# GSPT1 G1 to S phase transition 1 in Chlorocebus sabaeus

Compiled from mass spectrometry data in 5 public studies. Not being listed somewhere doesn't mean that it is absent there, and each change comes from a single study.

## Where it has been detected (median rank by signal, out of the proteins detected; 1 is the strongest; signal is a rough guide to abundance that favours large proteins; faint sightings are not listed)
Vero E6 cells | rank 750 of 5100 (2 studies, 79 to 1400)
Vero E6 cells (Chlorocebus sabaeus with Severe acute respiratory syndrome coronavirus 2) | rank 700 of 4300 (4 studies, 81 to 2000)
COS-7 cells | rank 1200 of 7900 (1 study)